## Macaca mulatta ELAV-like protein (ELAVL4)

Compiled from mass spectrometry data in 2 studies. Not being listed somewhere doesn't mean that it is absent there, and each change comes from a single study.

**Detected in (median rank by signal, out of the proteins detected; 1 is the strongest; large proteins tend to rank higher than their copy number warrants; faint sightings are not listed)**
- supramarginal gyrus  no. 830 of 6200 (1 study)
- superior temporal gyrus  no. 880 of 6000 (1 study)
- frontal pole  no. 970 of 6000 (1 study)
- hypothalamus  no. 1100 of 6100 (1 study)
- hippocampus  no. 1100 of 5800 (1 study)
- pituitary gland  no. 1900 of 7200 (1 study)
- primary visual cortex  no. 840 of 1200 (1 study)
- adrenal gland  no. 3300 of 7100 (1 study)